SIAE Sialate O-acetylesterase in Homo sapiens [Q9HAT2] (entries 1 to 299 of 598)

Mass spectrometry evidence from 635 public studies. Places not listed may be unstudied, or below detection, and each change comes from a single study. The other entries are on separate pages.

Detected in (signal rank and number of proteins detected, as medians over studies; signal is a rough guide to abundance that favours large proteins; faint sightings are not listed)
* 3D intestinal model: no. 180 of 1100 (1 study)
* sweat: no. 190 of 920 (2 studies, 180 to 190)
* stool: no. 140 of 370 (1 study)
* myotubes: no. 510 of 4800 (1 study)
* seminal plasma: no. 210 of 780 (1 study)
* semen: no. 280 of 1300 (2 studies, 200 to 360)
* 3D intestinal model (Homo sapiens with Entamoeba histolytica): no. 300 of 1200 (1 study)
* feces: no. 210 of 610 (1 study)
* thyroid gland: no. 560 of 4000 (3 studies, 470 to 920)
* right ventricle myocardium: no. 460 of 2600 (1 study)
* colon mucosa: no. 560 of 3700 (4 studies, 410 to 860)
* urine: no. 320 of 1100 (11 studies, middle half 220 to 390)
* rectal cancer: no. 630 of 4000 (1 study)
* aqueous humor: no. 280 of 740 (6 studies, 240 to 460)
* colon goblet cells: no. 850 of 6800 (1 study)
* differentiated neurons: no. 600 of 3200 (1 study)
* retinal pigment epithelium: no. 900 of 7100 (1 study)
* intestinal epithelial cell monolayers: no. 800 of 5500 (1 study)
* iPSC-derived retinal pigment epithelium: no. 950 of 7600 (1 study)
* cerebrospinal fluid: no. 360 of 920 (19 studies, middle half 300 to 460)
* left ventricle myocardium: no. 630 of 2700 (2 studies, 490 to 780)
* bronchoalveolar lavage fluid: no. 540 of 2000 (1 study)
* myocardium: no. 650 of 2800 (1 study)
* kidney tubules: no. 860 of 5000 (1 study)
* induced hepatocytes: no. 950 of 5900 (1 study)
* substantia nigra: no. 920 of 5000 (2 studies, 620 to 1200)
* cardiac endothelial cells: no. 1200 of 8400 (1 study)
* choroid plexus organoids: no. 1100 of 6300 (1 study)
* left ventricle: no. 1000 of 5000 (5 studies, 580 to 3000)
* colon: no. 980 of 4400 (7 studies, 600 to 1500)
* lymph node: no. 670 of 2000 (1 study)
* heart left ventricle: no. 970 of 4000 (4 studies, 870 to 1400)
* feces (microbial community with Homo sapiens): no. 610 of 1600 (2 studies, 100 to 1100)
* enteroids: no. 1200 of 6300 (1 study)
* hepatocyte-like cells: no. 880 of 3300 (1 study)
* liver endothelial cells: no. 1400 of 8400 (1 study)
* vitreous humor: no. 400 of 640 (3 studies, 320 to 420)
* iPSC-derived astrocytes: no. 1300 of 6800 (4 studies, 900 to 2400)
* ascending colon: no. 750 of 2300 (1 study)
* blood outgrowth endothelial cells: no. 1500 of 8300 (1 study)
* uterine fluid: no. 800 of 2400 (1 study)
* thyroid: no. 720 of 1900 (3 studies, 570 to 930)
* blood platelets: no. 1100 of 4100 (1 study)
* patient-derived tumoroids: no. 1400 of 6600 (1 study)
* kidney: no. 930 of 3100 (8 studies, middle half 850 to 1100)
* intestinal organoid monolayers (Homo sapiens with microbial community): no. 1300 of 6300 (1 study)
* prostate cancer organoids: no. 1400 of 7100 (1 study)
* kidney endothelial cells: no. 1600 of 8500 (1 study)
* kidney tubulointerstitium: no. 1400 of 6800 (1 study)
* right atrial appendage: no. 1100 of 3900 (1 study)
* lung endothelial cells: no. 1600 of 8500 (1 study)
* endothelial colony forming cells: no. 1700 of 8300 (1 study)
* iPSC-derived endothelial cells: no. 1500 of 6700 (1 study)
* ABC-1 cells: no. 1100 of 3300 (1 study)
* Caco-2 cells: no. 1400 of 5200 (3 studies, 960 to 3600)
* kidney cortex: no. 1300 of 4600 (2 studies, 900 to 1700)
* iPSC-derived cortical neurons: no. 1300 of 4600 (1 study)
* platelets: no. 1100 of 3500 (5 studies, 1000 to 1900)
* heart: no. 1300 of 4200 (3 studies, 720 to 1400)
* saliva: no. 600 of 900 (3 studies, 420 to 600)
* brainstem: no. 1300 of 4000 (1 study)
* MEG-01 cells: no. 1700 of 7300 (2 studies, 1300 to 2200)
* fibroblasts (Homo sapiens with Human betaherpesvirus 5): no. 1700 of 6900 (1 study)
* internal thoracic artery endothelial cells: no. 1100 of 3000 (1 study)
* ReN-derived astrocytes: no. 1000 of 2300 (1 study)
* skeletal muscle myotubes: no. 1200 of 3400 (2 studies, 1100 to 1400)
* right atrium: no. 1500 of 5200 (2 studies, 1400 to 1700)
* left atrium: no. 1600 of 5300 (1 study)
* soleus muscle: no. 1500 of 4700 (2 studies)
* prostate: no. 1500 of 4700 (2 studies, 1000 to 1900)
* cultured adipocytes: no. 1700 of 6000 (1 study)
* tear fluid: no. 1100 of 2700 (6 studies, 460 to 1600)
* pancreatic β-like cell spheroids: no. 1100 of 2400 (1 study)
* epithelium overlying fibroblastic foci: no. 1100 of 2500 (1 study)
* HMy2.C1R cells: no. 2000 of 7700 (1 study)
* MRC-5 cells: no. 1400 of 3600 (2 studies, 870 to 1900)
* sputum: no. 990 of 1800 (3 studies, 620 to 1500)
* intestine: no. 1200 of 2600 (1 study)
* NCI-H660 cells: no. 2300 of 9500 (1 study)
* BT40 cells: no. 1600 of 4600 (1 study)
* limbal epithelial stem cells: no. 1500 of 4100 (1 study)
* occipital artery: no. 1500 of 4200 (1 study)
* ARPE-19 cells: no. 2100 of 8300 (1 study)
* KM12C cells: no. 1900 of 6800 (1 study)
* LGG275 astrocytoma cells: no. 1700 of 5300 (1 study)
* stratum corneum: no. 1400 of 3500 (1 study)
* jejunal enteroids: no. 2000 of 6700 (1 study)
* THP-1 macrophages: no. 1800 of 5500 (3 studies, 1400 to 3800)
* seminal vesicle: no. 1000 of 1800 (1 study)
* LNCaP cells: no. 1700 of 5000 (8 studies, middle half 1400 to 2300)
* skin: no. 1400 of 3100 (4 studies, 270 to 3500)
* prostate tumor orthograft (Homo sapiens with Mus musculus): no. 1300 of 2700 (1 study)
* liver microtissues: no. 880 of 1300 (1 study)
* colorectal tumor: no. 1600 of 4000 (5 studies, 1200 to 3700)
* proximal colon: no. 970 of 1600 (1 study)
* midbrain organoids: no. 2000 of 6300 (1 study)
* brain: no. 1800 of 5100 (3 studies, 1200 to 2600)
* diffuse intrinsic pontine glioma cells: no. 1400 of 3300 (1 study)
* vertebra bone marrow: no. 1900 of 5400 (1 study)
* cerebral cortex: no. 1900 of 5500 (4 studies, 1100 to 3000)
* metastatic pancreatic ductal adenocarcinoma tumor: no. 2200 of 7000 (1 study)
* astrocytes (Homo sapiens with Human immunodeficiency virus 1 with Severe acute respiratory syndrome coronavirus 2): no. 1900 of 5600 (1 study)
* pancreatic cancer cell lines: no. 1500 of 3500 (1 study)
* iPSC-derived macrophages: no. 1900 of 5300 (3 studies, 1100 to 3700)
* alveolar type 2 epithelial cells: no. 1300 of 2600 (1 study)
* colorectal adenoma: no. 1900 of 5200 (2 studies, 1300 to 2500)
* N/TERT-1 keratinocytes: no. 2200 of 6900 (1 study)
* liver spheroids: no. 2100 of 5900 (1 study)
* motor cortex: no. 1500 of 3000 (1 study)
* myospheres: no. 1300 of 2500 (1 study)
* AMO-1 cells: no. 2000 of 5300 (1 study)
* cancer-associated fibroblasts: no. 2200 of 6700 (2 studies, 1000 to 3500)
* frontal cortex: no. 2000 of 5500 (2 studies, 1700 to 2400)
* pancreas: no. 2200 of 6300 (2 studies, 1900 to 2500)
* aortic endothelial cells: no. 2600 of 8600 (1 study)
* LS180 cells: no. 2900 of 11000 (1 study)
* interventricular septum: no. 2100 of 5400 (1 study)
* liver metastasis: no. 2300 of 7000 (1 study)
* iPSC-derived microglia: no. 1900 of 4800 (4 studies, 1200 to 3400)
* lung: no. 2100 of 5800 (5 studies, 1600 to 4300)
* differentiated neural progenitor cells: no. 2200 of 5900 (1 study)
* colon organoids: no. 1600 of 3300 (3 studies, 1300 to 3300)
* MRC-5 cells (Homo sapiens with Simian adenovirus Y25 with Severe acute respiratory syndrome coronavirus 2): no. 2200 of 5900 (1 study)
* medulla oblongata: no. 1500 of 2900 (1 study)
* coronary artery endothelial cells: no. 2000 of 4700 (3 studies, 1200 to 3100)
* adrenal gland: no. 2200 of 6300 (3 studies, 910 to 3100)
* glioblastoma cells: no. 2400 of 7200 (3 studies, 1700 to 4400)
* kidney tubular epithelial cells: no. 2700 of 9200 (1 study)
* brain endothelial cells: no. 2600 of 8500 (1 study)
* nasal epithelium ALI culture: no. 1900 of 4300 (1 study)
* astrocytes: no. 2200 of 5600 (1 study)
* pancreatic neuroendocrine neoplasm: no. 2400 of 7000 (1 study)
* astrocytes (Homo sapiens with Severe acute respiratory syndrome coronavirus 2): no. 2200 of 5600 (1 study)
* ovarian tumor: no. 2500 of 7300 (3 studies, 1700 to 3000)
* cerebellum: no. 1800 of 3500 (4 studies, 1500 to 2300)
* honeycomb cyst airway: no. 1800 of 3500 (1 study)
* mammary xenograft tumor (Homo sapiens with Mus musculus): no. 2700 of 8100 (1 study)
* subcutaneous adipose tissue: no. 2100 of 4800 (2 studies, 1100 to 3000)
* pericytes: no. 2400 of 6500 (1 study)
* HepaRG cells: no. 1400 of 2200 (3 studies, 620 to 1600)
* EBC-1 cells: no. 2500 of 7100 (1 study)
* cortical organoids: no. 2100 of 4900 (4 studies, 1900 to 3800)
* iPSC-derived midbrain dopaminergic neurons: no. 2500 of 6800 (2 studies, 2300 to 2700)
* KM12SM cells: no. 2500 of 6700 (1 study)
* exocrine pancreas: no. 2300 of 5800 (2 studies, 2000 to 2600)
* NCI-H292 cells: no. 1400 of 2000 (1 study)
* pancreatic islets: no. 2100 of 4700 (3 studies, 2100 to 2300)
* placenta barrier model: no. 2500 of 7000 (1 study)
* LS1034 cells: no. 2700 of 7900 (1 study)
* pelvis bone marrow: no. 2300 of 5500 (1 study)
* nasal epithelium ALI culture (Homo sapiens with Severe acute respiratory syndrome coronavirus 2): no. 2000 of 4300 (1 study)
* prefrontal cortex: no. 2200 of 5100 (2 studies, 1100 to 3300)
* left atrial appendage: no. 1400 of 2200 (1 study)
* valve interstitial cells: no. 2700 of 7600 (1 study)
* primary hepatocytes: no. 2300 of 5400 (2 studies, 2200 to 2300)
* hepatocytes: no. 2100 of 4500 (5 studies, 2000 to 2400)
* brown adipocytes: no. 1700 of 3100 (1 study)
* small airway: no. 1600 of 2600 (1 study)
* metastatic tumor: no. 1400 of 2100 (1 study)
* VL-17A cells: no. 2500 of 6100 (1 study)
* lung adenocarcinoma cells: no. 2700 of 7100 (2 studies, 2000 to 3400)
* TT cells: no. 2900 of 8100 (1 study)
* DKFZ-BT66 cells: no. 2400 of 5700 (1 study)
* NUGC-4 cells: no. 1600 of 2300 (1 study)
* brain organoids (Homo sapiens with Oropouche virus): no. 2300 of 5200 (1 study)
* breast tumor: no. 2200 of 4700 (4 studies, 1600 to 2500)
* ovarian carcinoma: no. 2200 of 4400 (1 study)
* dermal fibroblasts: no. 2400 of 5300 (6 studies, 1400 to 3500)
* pericytes (Homo sapiens with Human immunodeficiency virus 1 with Severe acute respiratory syndrome coronavirus 2): no. 2700 of 6500 (1 study)
* circulating osteoprogenitor cells: no. 1800 of 2900 (1 study)
* olfactory mucosa: no. 1900 of 3300 (1 study)
* liver: no. 2300 of 4800 (17 studies, middle half 1800 to 2600)
* cytotrophoblast progenitor cells: no. 1800 of 2900 (1 study)
* iPSC-derived neural cells: no. 3000 of 8300 (1 study)
* WI-38 cells: no. 1700 of 2500 (1 study)
* hepatic progenitor cells: no. 2000 of 3400 (1 study)
* renal proximal tubular epithelial cells: no. 3000 of 7500 (1 study)
* lung tumor: no. 2600 of 5700 (4 studies, 1800 to 3400)
* pericytes (Homo sapiens with Severe acute respiratory syndrome coronavirus 2): no. 2800 of 6500 (1 study)
* adipocytes: no. 2100 of 3700 (2 studies, 1600 to 2600)
* T47D cells: no. 2900 of 6900 (1 study)
* lentoid bodies: no. 3200 of 8700 (1 study)
* hippocampus: no. 2400 of 4700 (2 studies, 2100 to 2700)
* pluripotent stem cells: no. 2600 of 5600 (1 study)
* pelvis: no. 2600 of 5400 (1 study)
* proximal tubular epithelial cells: no. 2800 of 6400 (1 study)
* kidney organoids: no. 2200 of 3800 (2 studies)
* HUVEC: no. 3100 of 7500 (4 studies, 1600 to 6100)
* BT-20 cells: no. 2700 of 6000 (2 studies, 2500 to 3000)
* coronary artery smooth muscle cells: no. 2100 of 3600 (2 studies, 1900 to 2400)
* renal proximal tubular epithelial cells (Homo sapiens with BK polyomavirus): no. 3100 of 7500 (1 study)
* keratinocytes: no. 2500 of 4900 (1 study)
* granulosa cells: no. 2300 of 4000 (4 studies, 1700 to 3600)
* mobilized peripheral blood CD34+ cells: no. 3300 of 8300 (1 study)
* sperm: no. 2200 of 3800 (4 studies, 500 to 5800)
* LNCaP AI cells: no. 2900 of 6700 (1 study)
* organotypic epidermis: no. 2900 of 6700 (1 study)
* induced neurons: no. 3000 of 7000 (4 studies, 1900 to 5300)
* skull bone marrow: no. 2400 of 4300 (1 study)
* pleura: no. 2700 of 5500 (1 study)
* fibroblasts: no. 3000 of 7000 (2 studies, 1800 to 4300)
* liver sinusoidal endothelial cells: no. 3000 of 6800 (1 study)
* Ishikawa cells: no. 2300 of 3900 (1 study)
* KM12L4a cells: no. 2700 of 5600 (1 study)
* 3D bone model: no. 2100 of 3300 (1 study)
* colorectal cancer organoids: no. 2900 of 6300 (2 studies, 2700 to 3100)
* synovial fibroblasts: no. 2800 of 6000 (1 study)
* monocyte-derived macrophages: no. 2800 of 5700 (3 studies, 2000 to 3400)
* TEX cells: no. 3000 of 6800 (1 study)
* stem cell-derived cardiomyocyte aggregates: no. 2300 of 4000 (1 study)
* pancreatic tumor: no. 3400 of 8200 (2 studies, 3200 to 3500)
* skeletal muscle: no. 2500 of 4400 (4 studies, 1100 to 3000)
* AML blasts: no. 2800 of 5800 (2 studies, 2800 to 2900)
* DKFZ-BT40 cells: no. 2800 of 5600 (1 study)
* Huh7 cells: no. 3200 of 7200 (5 studies, 2300 to 4600)
* umbilical vein endothelial cells: no. 3000 of 6200 (2 studies, 2300 to 3700)
* white matter: no. 3200 of 6900 (1 study)
* perirhinal cortex: no. 2700 of 4900 (1 study)
* temporal artery: no. 2500 of 4200 (1 study)
* Capan-2 cells: no. 2700 of 4900 (1 study)
* low-grade serous ovarian carcinoma cell lines: no. 2900 of 5500 (1 study)
* HFFF2 cells: no. 3200 of 6700 (1 study)
* DAOY cells: no. 3300 of 7000 (1 study)
* pancreatic duct-like organoids: no. 2800 of 5200 (2 studies, 1400 to 4300)
* ovarian clear cell carcinoma cells: no. 3100 of 6100 (1 study)
* hepatocyte spheroids: no. 2200 of 3200 (3 studies, 2000 to 2200)
* gastric cancer cell lines: no. 3400 of 7500 (1 study)
* colon cancer cells: no. 3100 of 6100 (1 study)
* OE19 cells: no. 2300 of 3200 (1 study)
* esophagus: no. 2700 of 4600 (2 studies, 2400 to 3000)
* KM12 cells: no. 3300 of 6700 (1 study)
* entorhinal cortex: no. 2800 of 4800 (1 study)
* high-grade glioma: no. 2700 of 4600 (1 study)
* bile duct: no. 2700 of 4600 (1 study)
* mammary epithelial and breast cancer cell lines: no. 2700 of 4300 (1 study)
* CA1 region of hippocampus: no. 3000 of 5300 (1 study)
* skull: no. 2700 of 4200 (2 studies, 2000 to 3300)
* microglia: no. 3500 of 7200 (1 study)
* Huh7 xenograft tumor (Homo sapiens with Mus musculus): no. 2700 of 4400 (1 study)
* ileum: no. 2500 of 3500 (1 study)
* Caco-2 cells (Homo sapiens with Severe acute respiratory syndrome coronavirus 2): no. 2900 of 5100 (2 studies, 2800 to 3000)
* NCI-H929 cells: no. 3800 of 8500 (1 study)
* SW1463 cells: no. 3900 of 8600 (1 study)
* bone marrow mesenchymal stromal cells: no. 2900 of 4800 (2 studies, 2200 to 3600)
* HFFF-TERT fibroblasts (Homo sapiens with Human betaherpesvirus 5): no. 3500 of 7000 (2 studies, 3200 to 3800)
* jejunal mucosa: no. 3300 of 6400 (1 study)
* epidermis of skin equivalent: no. 2500 of 3700 (1 study)
* testis: no. 3200 of 5700 (1 study)
* MDA-MB-231 cells: no. 3500 of 7000 (5 studies, 2600 to 6600)
* iPSC-derived astrocytes (Homo sapiens with JC polyomavirus): no. 3700 of 7600 (1 study)
* Ewing sarcoma cells: no. 3600 of 7300 (1 study)
* transplanted colon organoids: no. 2900 of 4700 (1 study)
* urinary bladder: no. 2900 of 4600 (1 study)
* cervical squamous cell carcinoma cells: no. 3400 of 6300 (1 study)
* vertebra: no. 3200 of 5700 (1 study)
* MCF-7 cells: no. 3800 of 7400 (13 studies, middle half 3100 to 4400)
* skin organoid epidermis: no. 3700 of 7100 (1 study)
* T2 cells: no. 3000 of 4700 (1 study)
* exocrine pancreas parenchyma: no. 3400 of 5900 (1 study)
* HT-1080 cells: no. 4200 of 8900 (1 study)
* iPSC-derived dopaminergic neurons: no. 4200 of 8800 (1 study)
* bone marrow plasma cells: no. 3100 of 4900 (2 studies, 2300 to 3900)
* HCT116 cells: no. 3600 of 6500 (16 studies, middle half 3100 to 4100)
* pancreatic stroma: no. 3300 of 5300 (1 study)
* cerebral organoids: no. 3700 of 6800 (3 studies, 430 to 3900)
* skin fibroblasts: no. 3900 of 7300 (2 studies, 2400 to 5400)
* stem cell-derived islets: no. 3100 of 4700 (1 study)
* H460 cells: no. 3700 of 6500 (1 study)
* hippocampal graft (Homo sapiens with Mus musculus): no. 4000 of 7600 (1 study)
* dental pulp stem cells: no. 3000 of 4400 (1 study)
* THP-1 cells: no. 3200 of 4800 (7 studies, 2200 to 4900)
* cholangiocytes: no. 4000 of 7500 (1 study)
* cancer cell lines: no. 3800 of 6600 (1 study)
* GP2d cells: no. 3700 of 6200 (1 study)
* bronchial epithelial cells: no. 3400 of 5500 (1 study)
* articular chondrocytes: no. 4000 of 7200 (1 study)
* jejunal enterocytes: no. 3700 of 6200 (1 study)
* ME-1 cells: no. 3600 of 5800 (1 study)
* hESC-derived organoids: no. 4000 of 7200 (1 study)
* skin tumor: no. 3800 of 6500 (1 study)
* dermal lymphatic endothelial cells: no. 3200 of 4600 (1 study)
* leukemic stem/progenitor cells: no. 4200 of 7800 (1 study)
* peripheral blood mononuclear cells: no. 3800 of 6300 (1 study)
* hepatic stellate cells: no. 3800 of 6400 (1 study)
* A549 cells: no. 4300 of 8000 (9 studies, middle half 3400 to 4900)
* bronchial epithelial cells (Homo sapiens with Severe acute respiratory syndrome coronavirus 2): no. 3500 of 5400 (1 study)
* AsPC-1 cells: no. 4000 of 6700 (1 study)
* PC-3 cells: no. 4200 of 7600 (3 studies, 4000 to 4600)
* peripheral blood leukemia cells: no. 3700 of 5600 (3 studies, 3500 to 3900)
* bronchial epithelial cells (Homo sapiens with Severe acute respiratory syndrome-related coronavirus): no. 3600 of 5400 (1 study)
* MIA PaCa-2 cells: no. 4100 of 7000 (3 studies, 2900 to 5000)
* induced pluripotent stem cells: no. 4200 of 7300 (1 study)
* U251 cells: no. 4100 of 6600 (2 studies, 3200 to 4900)
* HepG2 cells: no. 4300 of 7500 (8 studies, middle half 3500 to 4700)
* peripheral blood AML blasts: no. 3700 of 5500 (1 study)
* K562 cells: no. 4400 of 7700 (4 studies, 2100 to 5500)
* fibroblasts (Homo sapiens with Murine respirovirus): no. 4300 of 7300 (1 study)
* MM1 cells: no. 3900 of 5900 (1 study)
* HFF-1 cells: no. 4300 of 7200 (2 studies, 3400 to 5300)